## Ran (GTP-binding nuclear protein Ran), Mus musculus (entries 1 to 263 of 527)

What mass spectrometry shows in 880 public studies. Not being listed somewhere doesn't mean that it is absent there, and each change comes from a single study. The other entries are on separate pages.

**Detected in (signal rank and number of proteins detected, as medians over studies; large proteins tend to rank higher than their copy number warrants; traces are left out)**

neocortex | no. 17 of 5100 (1 study)
pluripotent stem cells | no. 27 of 7000 (1 study)
tenocytes | no. 26 of 6200 (1 study)
cancer-associated fibroblasts | no. 25 of 5500 (1 study)
splenic marginal zone B cells | no. 25 of 4900 (1 study)
marginal zone B cells | no. 25 of 4900 (1 study)
thymus | no. 36 of 7800 (3 studies, 31 to 70)
Pfa1 cells | no. 26 of 4100 (1 study)
lung adenocarcinoma cells | no. 33 of 5500 (1 study)
GT1-7 cells | no. 30 of 3700 (1 study)
C2C12 cells | no. 40 of 6100 (2 studies, 32 to 48)
bone marrow inflammatory monocytes | no. 45 of 6700 (1 study)
T cells | no. 40 of 4500 (2 studies, 35 to 44)
neuroblastoma tumor | no. 56 of 8200 (2 studies, 41 to 71)
spermatocytes | no. 54 of 7000 (1 study)
blood progenitor cells | no. 60 of 8300 (1 study)
mIMCD-3 cells | no. 48 of 5100 (2 studies, 19 to 77)
spinal cord macrophages | no. 63 of 8400 (1 study)
immortalized bone marrow-derived macrophages | no. 46 of 4400 (5 studies, 37 to 100)
MEF cells | no. 50 of 5100 (1 study)
neural progenitor cells | no. 45 of 4000 (2 studies, 15 to 75)
CD4+ T cells | no. 56 of 5900 (6 studies, 28 to 81)
BMA3.1A7 cells | no. 55 of 5500 (1 study)
blastocyst | no. 48 of 4200 (5 studies, 36 to 140)
round spermatids | no. 58 of 6100 (2 studies, 58 to 59)
IMG microglial cells | no. 66 of 7700 (2 studies, 35 to 97)
small cell lung cancer cells | no. 57 of 5700 (1 study)
blood myeloid cells | no. 59 of 6000 (1 study)
pancreatic epithelial cells | no. 57 of 5400 (1 study)
γδT17 cells | no. 61 of 6100 (1 study)
testis | no. 64 of 6600 (6 studies, 18 to 3900)
natural killer cells | no. 53 of 4600 (2 studies, 44 to 62)
RAW264.7 cells (Mus musculus with Streptococcus suis) | no. 42 of 2800 (1 study)
LM3 cells | no. 61 of 5800 (1 study)
Hepa 1-6 cells | no. 71 of 7800 (1 study)
cytotoxic T cells | no. 66 of 6600 (5 studies, 51 to 87)
gastruloids | no. 58 of 5000 (1 study)
leukemia stem cells | no. 64 of 6100 (2 studies, 35 to 94)
naive CD8+ T cells | no. 57 of 4700 (2 studies, 54 to 60)
muscle stem cells | no. 65 of 5900 (2 studies, 49 to 81)
BV-2 cells | no. 69 of 6200 (3 studies, 32 to 670)
late 2-cell embryo | no. 64 of 5200 (2 studies, 59 to 68)
fetal liver HSPCs | no. 55 of 3800 (1 study)
germinal vesicle oocytes | no. 56 of 3800 (2 studies, 52 to 60)
CGR8 cells | no. 71 of 6000 (1 study)
embryonic cerebral cortex | no. 72 of 6200 (2 studies, 25 to 120)
embryonic stem cells | no. 65 of 4900 (22 studies, middle half 48 to 110)
ovary | no. 78 of 6900 (2 studies, 31 to 120)
immortalized macrophages | no. 56 of 3400 (2 studies, 34 to 77)
late 1-cell embryo | no. 70 of 5200 (2 studies, 69 to 70)
spleen | no. 79 of 6600 (11 studies, middle half 74 to 92)
CD8+ T cells | no. 79 of 6500 (15 studies, middle half 51 to 150)
bone marrow pro/pre-B cells | no. 65 of 4200 (1 study)
retinal progenitor cells | no. 70 of 4700 (1 study)
midbrain | no. 74 of 5100 (1 study)
NIH-3T3 cells | no. 69 of 4300 (9 studies, middle half 55 to 91)
T-cell blasts | no. 68 of 4100 (1 study)
cardiac outflow tract | no. 84 of 6200 (1 study)
kidney medullary cells | no. 69 of 4200 (1 study)
activated T cells | no. 51 of 2300 (1 study)
Pfa1 embryonic fibroblasts | no. 48 of 1900 (1 study)
spinal cord stem cell cultures | no. 97 of 7700 (1 study)
mini-oocytes | no. 87 of 6000 (1 study)
embryonic fibroblasts | no. 79 of 5000 (23 studies, middle half 56 to 170)
CLU177 cells | no. 72 of 4100 (1 study)
spleen T cells | no. 65 of 3300 (1 study)
activated B cells | no. 100 of 7800 (2 studies, 92 to 110)
MPC3 cells | no. 58 of 2500 (1 study)
CT26 cells | no. 53 of 2100 (1 study)
Ba/F3 cells | no. 76 of 3900 (2 studies, 57 to 95)
Neuro-2a cells | no. 88 of 5200 (4 studies, 32 to 290)
mammary tumor cells | no. 65 of 2800 (2 studies, 61 to 69)
MutuDC cells | no. 90 of 5200 (1 study)
kidney glomerulus | no. 120 of 8800 (1 study)
RAW264.7 cells | no. 80 of 3800 (6 studies, 33 to 600)
AML12 cells | no. 83 of 4100 (3 studies, 58 to 120)
C2C12 myoblasts | no. 57 of 1700 (1 study)
large intestine | no. 120 of 7300 (1 study)
J774A.1 cells | no. 110 of 5900 (1 study)
spleen B cells | no. 110 of 5900 (2 studies, 86 to 130)
head | no. 110 of 5800 (1 study)
calvaria | no. 97 of 4600 (1 study)
forebrain excitatory neurons | no. 100 of 4700 (1 study)
induced regulatory T cells | no. 91 of 3800 (1 study)
hepatoma cells | no. 140 of 8600 (1 study)
microglia | no. 110 of 5600 (10 studies, middle half 66 to 130)
morula | no. 75 of 2400 (4 studies, 50 to 130)
splenic CD4+ T cells | no. 63 of 1700 (1 study)
inhibitory forebrain neurons | no. 95 of 3800 (1 study)
lung tumor-derived cells | no. 66 of 1800 (1 study)
RIL-175 cells | no. 68 of 1900 (1 study)
lineage-negative bone marrow cells | no. 99 of 4000 (1 study)
cultured microglia | no. 130 of 7000 (1 study)
tail tendon | no. 76 of 2300 (1 study)
bloodstream-form parasites (Trypanosoma brucei brucei with Mus musculus) | no. 120 of 5300 (1 study)
embryo | no. 120 of 5400 (2 studies, 94 to 140)
NCU10K cells | no. 98 of 3600 (1 study)
somites | no. 140 of 7500 (1 study)
intestinal organoids | no. 120 of 5300 (2 studies, 100 to 140)
skeletal muscle endothelial cells | no. 47 of 810 (1 study)
anterior presomitic mesoderm | no. 140 of 7500 (1 study)
metaphase II oocytes | no. 68 of 1600 (1 study)
spermatogonia | no. 130 of 5900 (2 studies, 81 to 180)
posterior presomitic mesoderm | no. 150 of 7400 (1 study)
forearm bone | no. 140 of 6400 (1 study)
bone marrow monocytes | no. 110 of 4100 (1 study)
cone photoreceptors | no. 58 of 1100 (1 study)
oocytes | no. 78 of 2000 (8 studies, middle half 52 to 110)
cortical GFP-negative cells | no. 110 of 3900 (2 studies, 100 to 120)
pancreatic cancer cells | no. 150 of 7100 (1 study)
iKras PDAC cells | no. 130 of 5100 (1 study)
pelvis | no. 140 of 6100 (1 study)
neural retina | no. 140 of 6200 (2 studies, 96 to 190)
8-cell embryo | no. 80 of 1900 (4 studies, 59 to 94)
Y1 cells | no. 110 of 3400 (1 study)
MII oocytes | no. 120 of 3800 (4 studies, 72 to 240)
neural stem cells | no. 120 of 4000 (3 studies, 110 to 580)
retina | no. 120 of 3800 (14 studies, middle half 88 to 160)
paw skin | no. 170 of 6900 (2 studies)
LSK hematopoietic stem and progenitor cells | no. 79 of 1500 (1 study)
rod photoreceptors | no. 66 of 1100 (1 study)
cortical neurons | no. 140 of 4900 (9 studies, middle half 110 to 460)
full-grown oocytes | no. 120 of 3200 (2 studies, 74 to 160)
cerebellum | no. 160 of 5700 (8 studies, middle half 120 to 230)
4-cell embryo | no. 89 of 1700 (4 studies, 54 to 140)
bone marrow | no. 110 of 2600 (5 studies, 79 to 160)
lung neutrophils | no. 130 of 3800 (1 study)
1-cell embryo | no. 98 of 2000 (2 studies, 63 to 130)
C2C12 myotubes | no. 130 of 3800 (3 studies, 52 to 420)
bone marrow-derived dendritic cells | no. 130 of 3200 (1 study)
bone marrow neutrophils | no. 140 of 3700 (4 studies, 98 to 340)
cortical thymic epithelial cells | no. 120 of 2900 (1 study)
Hoxb8-FL cells | no. 110 of 2600 (1 study)
osteoclasts | no. 130 of 3400 (1 study)
glomerulus | no. 180 of 6100 (5 studies, 150 to 440)
primary myoblasts | no. 170 of 5000 (2 studies, 150 to 190)
forepaw | no. 140 of 3500 (1 study)
bone marrow-derived macrophages | no. 180 of 5100 (11 studies, middle half 120 to 330)
stomach | no. 220 of 7700 (3 studies, 190 to 250)
intestinal epithelial cells | no. 220 of 7300 (1 study)
2-cell embryo | no. 110 of 1800 (2 studies, 61 to 160)
Hoxb8-derived macrophages | no. 190 of 5100 (2 studies, 140 to 230)
cardiac endothelial cells | no. 120 of 2100 (1 study)
femur | no. 160 of 3700 (2 studies, 150 to 170)
mast cells | no. 210 of 6600 (1 study)
3T3-L1 adipocytes | no. 150 of 3000 (1 study)
orthotopic ovarian tumor | no. 82 of 930 (1 study)
B16-F10 cells | no. 240 of 7400 (1 study)
peritoneal exudate cells | no. 190 of 4700 (1 study)
lens | no. 150 of 3100 (2 studies, 140 to 170)
PMJ2-R cells | no. 55 of 370 (1 study)
gonadal adipose tissue | no. 230 of 6400 (1 study)
pericytes | no. 210 of 5000 (1 study)
nucleus pulposus | no. 190 of 4300 (1 study)
small intestine epithelium | no. 190 of 4200 (2 studies, 59 to 320)
granulosa cells | no. 170 of 3200 (1 study)
peripheral nerve | no. 160 of 2900 (1 study)
cortico-hippocampal neurons | no. 190 of 4000 (1 study)
brain endothelial cells | no. 170 of 3100 (7 studies, 110 to 220)
calvarial osteoblasts | no. 210 of 4800 (1 study)
monocytic MDSCs | no. 130 of 1900 (1 study)
reprogrammed hepatocytes | no. 190 of 3800 (1 study)
olfactory bulb | no. 190 of 3600 (3 studies, 100 to 370)
embryo head | no. 270 of 7400 (1 study)
sciatic nerve | no. 230 of 5500 (6 studies, 130 to 450)
Paneth cells | no. 210 of 4600 (1 study)
lung | no. 230 of 5400 (20 studies, middle half 180 to 440)
spinal cord neural stem cells | no. 240 of 5400 (1 study)
brainstem | no. 230 of 5000 (2 studies, 210 to 250)
cortex | no. 210 of 4200 (3 studies, 190 to 360)
back skin | no. 200 of 3600 (1 study)
Paneth cells (Mus musculus with Salmonella enterica) | no. 220 of 4600 (1 study)
lymph node fibroblastic reticular cells | no. 170 of 2800 (1 study)
subcutaneous white adipose tissue | no. 260 of 6100 (3 studies, 240 to 320)
hypothalamus | no. 230 of 4600 (8 studies, middle half 170 to 280)
colon crypt stem cells | no. 140 of 1600 (1 study)
MIN6 cells | no. 310 of 8300 (1 study)
preosteoclasts | no. 260 of 5600 (1 study)
type II pneumocytes | no. 140 of 1600 (1 study)
B cells | no. 290 of 6800 (2 studies, 110 to 460)
forebrain | no. 240 of 4700 (2 studies, 160 to 320)
hippocampal neurons | no. 310 of 7300 (2 studies, 140 to 480)
heart endothelial cells | no. 100 of 820 (1 study)
bone marrow-derived macrophages (Mus musculus with Mycobacterium avium) | no. 170 of 2100 (1 study)
cecum | no. 240 of 4200 (1 study)
astrocytes | no. 310 of 6800 (2 studies, 310 to 320)
frontal cortex | no. 250 of 4200 (3 studies, 110 to 410)
pancreatic islets | no. 250 of 4300 (6 studies, 120 to 310)
macrophages | no. 290 of 5500 (2 studies, 180 to 400)
ileum | no. 240 of 3600 (2 studies, 200 to 260)
alveolar macrophages | no. 250 of 4000 (1 study)
hippocampal graft (Homo sapiens with Mus musculus) | no. 350 of 7600 (1 study)
distal colon | no. 310 of 6000 (1 study)
liver sinusoidal endothelial cells | no. 320 of 6500 (1 study)
spinal cord | no. 230 of 3300 (6 studies, 180 to 480)
proximal colon | no. 310 of 5900 (1 study)
striatum | no. 290 of 4800 (10 studies, middle half 260 to 460)
peritoneal mast cells | no. 290 of 4700 (1 study)
gonadal white adipocytes | no. 370 of 7600 (1 study)
colon | no. 260 of 3700 (10 studies, middle half 200 to 320)
fibroblasts | no. 350 of 6400 (2 studies, 120 to 580)
small intestine | no. 350 of 6000 (2 studies, 180 to 510)
liver endothelial cells | no. 290 of 4100 (1 study)
brain | no. 320 of 5000 (41 studies, middle half 240 to 530)
EpH4 cells | no. 200 of 1800 (1 study)
right atrium | no. 340 of 5500 (2 studies, 300 to 390)
superior mesenteric artery | no. 230 of 2400 (1 study)
pancreatic cancer organoids | no. 340 of 5100 (1 study)
abscess interface (Mus musculus with Staphylococcus aureus) | no. 220 of 2200 (1 study)
kidney abscess (Mus musculus with Staphylococcus aureus) | no. 220 of 2100 (1 study)
cerebral cortex | no. 320 of 4500 (13 studies, middle half 270 to 420)
reticulocytes | no. 220 of 2000 (1 study)
B16 cells | no. 360 of 5600 (1 study)
pancreas | no. 410 of 7000 (3 studies, 240 to 450)
cochlea | no. 180 of 1300 (1 study)
adipose tissue | no. 400 of 6500 (1 study)
colon absorptive progenitor cells | no. 200 of 1600 (1 study)
lung endothelial cells | no. 150 of 900 (1 study)
saliva | no. 260 of 2700 (1 study)
hippocampus | no. 320 of 4100 (47 studies, middle half 250 to 360)
jejunum | no. 340 of 4500 (4 studies, 150 to 880)
rectus femoris muscle | no. 260 of 2700 (1 study)
muscle-tendon junction | no. 300 of 3400 (1 study)
colon tuft cells | no. 150 of 830 (1 study)
skin | no. 270 of 2700 (3 studies, 140 to 280)
primary neurons | no. 500 of 9200 (1 study)
kidney tubules | no. 410 of 6100 (2 studies, 400 to 410)
left atrium | no. 380 of 5300 (2 studies, 290 to 480)
thoracic aorta | no. 350 of 4400 (2 studies, 230 to 470)
medial prefrontal cortex | no. 270 of 2400 (1 study)
dentate gyrus | no. 340 of 3800 (2 studies, 270 to 410)
lung fibroblasts | no. 470 of 7100 (1 study)
intestinal crypts | no. 340 of 3800 (2 studies, 250 to 440)
synovial fluid cells | no. 310 of 3100 (1 study)
skin fibroblasts | no. 410 of 5400 (1 study)
motor cortex | no. 260 of 2100 (1 study)
colon (Mus musculus with Citrobacter rodentium) | no. 390 of 4700 (1 study)
prostate | no. 320 of 3100 (2 studies, 220 to 420)
dorsal root ganglion | no. 470 of 6600 (2 studies, 200 to 750)
ileum (Mus musculus with Schistosoma mansoni) | no. 190 of 1100 (1 study)
muscle satellite cells | no. 300 of 2700 (1 study)
nucleus accumbens | no. 230 of 1500 (3 studies, 160 to 320)
aorta | no. 310 of 2800 (6 studies, 250 to 540)
epididymal white adipose tissue | no. 410 of 4800 (5 studies, 280 to 550)
TtT/GF cells | no. 270 of 2000 (1 study)
kidney (Mus musculus with Mouse kidney parvovirus) | no. 280 of 2100 (1 study)
lens fiber cells | no. 290 of 2300 (1 study)
cornea | no. 190 of 1000 (2 studies, 140 to 250)
corpus callosum | no. 440 of 5100 (2 studies, 430 to 450)
soleus muscle | no. 400 of 4200 (7 studies, 320 to 620)
naive CD4+ T cells | no. 340 of 3100 (3 studies, 80 to 1000)
intestine | no. 550 of 7600 (3 studies, 310 to 590)
colon secretory progenitor cells | no. 210 of 1100 (1 study)
Th2 cells | no. 540 of 7200 (2 studies, 100 to 970)
colon enterocytes | no. 250 of 1500 (1 study)
ventral mesencephalon | no. 250 of 1500 (1 study)
ventral tegmental area | no. 380 of 3200 (1 study)
blood basophils | no. 400 of 3700 (1 study)
cortical cultures (Mus musculus with Human alphaherpesvirus 1) | no. 430 of 4100 (1 study)
aortic root | no. 330 of 2400 (1 study)
hematopoietic stem cells | no. 270 of 1500 (3 studies, 48 to 270)
circle of Willis | no. 430 of 4000 (1 study)
tibialis anterior muscle | no. 310 of 2000 (3 studies, 300 to 410)